== Dolichyl-diphosphooligosaccharide--protein glycosyltransferase subunit 2 (RPN2) in Gallus gallus ==

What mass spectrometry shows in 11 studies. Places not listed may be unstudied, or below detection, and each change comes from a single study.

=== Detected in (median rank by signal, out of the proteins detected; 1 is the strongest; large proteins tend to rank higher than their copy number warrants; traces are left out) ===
• DT40 cells [#350 of 5100 (2 studies, 320 to 380)]
• embryonic fibroblasts [#320 of 2300 (1 study)]
• chondrogenic micromass culture [#590 of 5900 (1 study)]
• liver [#450 of 3300 (2 studies, 310 to 580)]
• midbrain [#610 of 5800 (1 study)]
• skeletal muscle [#390 of 1000 (1 study)]
• brain [#1100 of 6300 (1 study)]
• bursa of Fabricius (Gallus gallus with Reticuloendotheliosis virus) [#1100 of 5600 (1 study)]

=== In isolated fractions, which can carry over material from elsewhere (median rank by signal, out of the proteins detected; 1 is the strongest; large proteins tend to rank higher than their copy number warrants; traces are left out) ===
• pectoralis major muscle, sarcoplasmic reticulum [#250 of 1700 (1 study)]

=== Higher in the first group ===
• chondrogenic micromass cultures from chicken embryonic limb bud chondroprogenitor cells | day 15 vs day 1 of chondrogenic culture | 1.8× (n=3)
• chondrogenic micromass cultures from chicken embryonic limb bud chondroprogenitor cells | day 6 vs day 1 of chondrogenic culture | 1.7× (n=3)

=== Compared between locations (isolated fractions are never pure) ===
• Gallus gallus embryo cells | migrasomes (collagen) vs cell body | 5.1× higher (n=3)
• Gallus gallus embryo cells | migrasomes (trypsin) vs cell body | 4.9× higher (n=2)